# Arabidopsis thaliana DCAF1 (DDB1- and CUL4-associated factor homolog 1)

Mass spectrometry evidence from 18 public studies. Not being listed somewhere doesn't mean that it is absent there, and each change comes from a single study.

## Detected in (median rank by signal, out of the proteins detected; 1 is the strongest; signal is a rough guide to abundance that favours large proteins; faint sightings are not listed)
- seedling: rank 2500 of 6000 (4 studies, 1800 to 3800)
- cultured cells: rank 2300 of 5100 (2 studies)
- whole plant: rank 2800 of 7700 (2 studies, 2100 to 3500)
- cell suspension culture: rank 2500 of 4800 (1 study)
- seed: rank 3300 of 7800 (1 study)
- leaf: rank 2900 of 4300 (1 study)
- root: rank 4000 of 7600 (3 studies, 2100 to 4800)

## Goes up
- phosphate vs phosphate-starved [Arabidopsis thaliana suspension cell cultures]: 1.7x (n=4)
- phosphite vs phosphate-starved [Arabidopsis thaliana suspension cell cultures]: 1.7x (n=4)
- gnat7 knockout vs wild type [rosette leaves of 7-week-old Arabidopsis thaliana Col-0 plants grown in short days]: 1.7x (n=4)
- carbon starvation vs control with carbon [Arabidopsis thaliana Col-0 plants]: 1.6x (n=4)
- nitrogen starvation vs control with nitrogen, in atg5 knockout [Arabidopsis thaliana plants]: 4.1x (n=4)

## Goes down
- Cvi-0 vs Col-0, imbibed seeds, monosomal fraction [seeds of Arabidopsis thaliana accession Cvi-0 vs seeds of Arabidopsis thaliana accession Col-0]: 5.5x (n=3)
- nitrogen starvation vs control with nitrogen, in atg8 nine-gene mutant [Arabidopsis thaliana plants]: 1.8x (n=4)

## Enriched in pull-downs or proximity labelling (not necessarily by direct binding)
- PININ-TurboID vs TurboID-YFP control [streptavidin pull-downs from 10-day-old Arabidopsis thaliana seedlings]: 4.2x (n=3)
- CHR4 pull-down vs YFP alone [GFP-trap pull-downs from nuclei of Arabidopsis thaliana shoot tissue]: 6x (n=3)

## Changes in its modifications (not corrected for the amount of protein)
- T1239 phosphorylation (Q9M086): phosphate vs phosphate-starved [Arabidopsis thaliana suspension cell cultures]: quantified only in phosphate (n=4)